Iqce (IQ domain-containing protein E), Mus musculus

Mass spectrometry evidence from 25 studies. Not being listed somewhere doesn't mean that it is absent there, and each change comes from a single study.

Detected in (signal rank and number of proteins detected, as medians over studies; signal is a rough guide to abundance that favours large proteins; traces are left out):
• glomerulus [#3600 of 7400 (2 studies, 2800 to 4300)]
• embryonic stem cells [#3700 of 7200 (1 study)]
• hippocampus [#3600 of 6600 (2 studies, 2300 to 4800)]
• neural progenitor cells [#3600 of 6300 (1 study)]
• LM3 cells [#3800 of 5800 (1 study)]
• testis [#4700 of 8400 (1 study)]
• lung [#5200 of 9700 (1 study)]
• ML-1 cells [#4500 of 7000 (1 study)]
• CD8+ T cells [#4400 of 6500 (1 study)]
• round spermatids [#4700 of 7000 (1 study)]
• Hepa 1-6 cells [#5000 of 7800 (1 study)]
• podocytes [#5000 of 7400 (1 study)]
• kidney glomerulus [#6100 of 8800 (1 study)]

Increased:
• sorted male germ cells from mouse testis; early pachytene vs zygotene spermatocytes: quantified only in Early pachytene (n=3)

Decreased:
• cultured primary mouse mast cells; IgE, IL-4 and IL-33 vs untreated: 1.6x (n=4)
• allograft tumors of mouse melanoma cells grown in C57BL/6 mice; Ndufs4 knockout vs non-targeting control: 1.3x (n=4)
• testis of six-week-old male C57 mice; NHWD870 (4 mg/kg, 3 weeks) vs untreated: 1.5x (n=3)
• in vitro-expanded IL-17-producing γδ T cells from mouse lymph nodes; IL-1β and IL-23 (psoriatic) vs IL-7 alone (homeostatic): 1.6x (n=12)

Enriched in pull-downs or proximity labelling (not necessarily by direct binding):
• streptavidin pull-downs from biotin-labelled mouse IMCD3 cells; cilia-targeted BioID2 vs BioID2 alone, both wild type: 130x (n=6, technical repeats)
• streptavidin pull-downs from mouse IMCD3 cells expressing BioID2 fusion constructs; cilia-targeted BioID2 vs BioID2 alone, in Dlg1 knockout cells: 120x (n=6, technical repeats)

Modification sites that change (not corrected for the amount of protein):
• S322 phosphorylation (Q6PCQ0): mouse embryonic stem cells grown in SILAC medium; etoposide (0.5 µM, 4 h) vs untreated: 2.4x higher (n=2)
• S322 phosphorylation (Q6PCQ0): quiescent primary lung fibroblasts from mice, grown to confluence in culture; 32 °C vs 37 °C, both in 350 mOsm/l medium: 1.7x higher (n=2)
• S374 phosphorylation (Q6PCQ0): mouse NIH3T3 cell clones stably expressing human Erk1; BVD-523 vs no inhibitor, Erk1 R84S, day 3: 2.5x lower (n=3)
• S387 phosphorylation (Q6PCQ0): mouse Ba/F3 pro-B cells expressing JAK2 V617F; MEK inhibitor vs DMSO: 3.3x higher (n=4)
• S387 phosphorylation (Q6PCQ0): mouse mammary tumour cells with a conditional p38a (Mapk14) allele, SILAC-labelled cultures, phosphopeptide-enriched; p38a deletion (4-hydroxytamoxifen) vs ethanol vehicle: 3.2x higher (n=7)
• S509 and/or S512 phosphorylation (Q6PCQ0): quiescent primary lung fibroblasts from mice, grown to confluence in culture; 32 °C vs 37 °C, both in 350 mOsm/l medium: 1.5x higher (n=2)
• Y47 phosphotyrosine (Q6PCQ0): mouse NMuMG mammary epithelial cells stably expressing the indicated construct; Fgfr2 lacking exon 18 vs full-length Fgfr2: 3.1x lower (n=3)